== Escherichia coli ttcA tRNA-cytidine(32) 2-sulfurtransferase ==

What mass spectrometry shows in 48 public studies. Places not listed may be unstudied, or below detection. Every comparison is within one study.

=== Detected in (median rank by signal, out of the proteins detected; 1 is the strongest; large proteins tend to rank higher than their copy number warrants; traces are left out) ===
• cultured cells (Escherichia coli with Escherichia virus T7) [no. 350 of 2700 (1 study)]
• cultured cells (Escherichia coli with Escherichia phage hildybeyeler) [no. 500 of 2400 (1 study)]
• cultured cells [no. 720 of 1900 (40 studies, middle half 570 to 1100)]
• biofilm [no. 1100 of 2400 (1 study)]

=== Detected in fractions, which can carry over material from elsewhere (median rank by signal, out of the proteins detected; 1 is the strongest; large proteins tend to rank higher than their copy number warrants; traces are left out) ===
• cultured cells, OOPS interphase [no. 200 of 1100 (1 study)]
• cultured cells, membrane vesicles, gradient fraction 2 [no. 180 of 760 (1 study)]
• cultured cells, membrane vesicles [no. 290 of 1500 (1 study)]
• cultured cells, membrane vesicles, gradient fraction 10 [no. 260 of 1100 (1 study)]
• cultured cells, membrane vesicles, gradient fraction 8 [no. 370 of 2000 (1 study)]
• cultured cells, membrane vesicles, gradient fraction 7 [no. 390 of 2000 (1 study)]
• cultured cells, membranes [no. 440 of 2000 (1 study)]
• cultured cells, membrane vesicles, gradient fraction 6 [no. 440 of 2000 (1 study)]
• cultured cells, membrane vesicles, gradient fraction 11 [no. 450 of 1900 (1 study)]
• cultured cells, membrane vesicles, gradient fraction 3 [no. 450 of 1600 (1 study)]
• cultured cells, membrane vesicles, gradient fraction 5 [no. 510 of 2000 (1 study)]
• cultured cells, membrane vesicles, gradient fraction 4 [no. 530 of 2000 (1 study)]

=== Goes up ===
• aerobic vs anaerobic growth, wild type, in uropathogenic Escherichia coli CFT073 cells grown in MOPS glucose minimal medium: 1.8× (n=3)
• 90 min outgrowth vs stationary phase (0 min), in Escherichia coli K-12 cells growing in LB: 60× (n=2)
• corramycin (0.125x MIC) vs DMSO, in Escherichia coli ATCC 25922 cells grown in LB to early stationary phase: 2.3× (n=4)
• glucose plus casamino acids vs glucose only, wild type, in Escherichia coli BW25113 cells grown in M9 minimal medium: 1.5× (n=3)
• glucose plus casamino acids vs glucose only, strain LY177, in Escherichia coli cells grown in M9 minimal medium: 1.6× (n=3)
• EPEC-1 TirAA infection (2 h) vs uninfected, in human SNU-C5 colorectal cancer cells: 19× (n=2)

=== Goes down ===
• periplasmic hGH production (PhoA signal peptide) vs empty vector, in Escherichia coli W3110 Δrha cells carrying a rhamnose-inducible expression vector, grown in LB: quantified only in empty vector (n=3)
• carbon starvation (4 h in M9 salts without carbon) vs exponential growth in LB, in Escherichia coli K-12 cultures grown in LB: 2.5× (n=2)
• exponential phase vs lag phase, in Escherichia coli K-12 DH5α cells grown in M9LB medium: 1.4× (n=3)
• early stationary phase vs exponential phase, in Escherichia coli K-12 DH5α cells grown in M9LB medium: 1.8× (n=3)
• exponential phase vs lag phase, in OOPS interphase (protein-RNA adducts) from UV-cross-linked Escherichia coli K-12 DH5α cells grown in M9LB medium: 1.4× (n=3)
• early stationary phase vs exponential phase, in OOPS interphase (protein-RNA adducts) from UV-cross-linked Escherichia coli K-12 DH5α cells grown in M9LB medium: 1.4× (n=3)
• stationary phase (22 h) vs exponential phase (3 h), in Escherichia coli BLR(DE3) cells grown in Luria Bertani broth: 4.1× (n=5)
• tolC ybjP double deletion vs wild type, stationary phase, in Escherichia coli BW25113 cells grown in Mueller Hinton broth, stationary phase: 2.1× (n=3)
• Resc4 expression vs natural metC expression, in soluble fraction of E. coli delta metC cells grown in minimal medium to stationary phase: 2.9× (n=3)